FA 28:1

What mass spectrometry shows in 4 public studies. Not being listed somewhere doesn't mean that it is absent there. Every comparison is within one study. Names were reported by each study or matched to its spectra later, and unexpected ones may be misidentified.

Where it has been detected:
- ear skin (Mus musculus) — 2 studies
- whole body (Haemonchus contortus) — 1 study
- adrenal gland (Mus musculus) — 1 study
- brown adipose tissue (Mus musculus) — 1 study
- feces (Mus musculus) — 1 study
- small intestine (Mus musculus) — 1 study
- epididymal adipose tissue (Mus musculus) — 1 study

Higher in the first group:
- ear skin of mice at 10 weeks of age | Spade vs wild type at 10 weeks | 2.1-fold (n=3)

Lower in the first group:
- ear skin of mice at 8 weeks of age | Spade vs wild type at 8 weeks | 1.6-fold (n=4)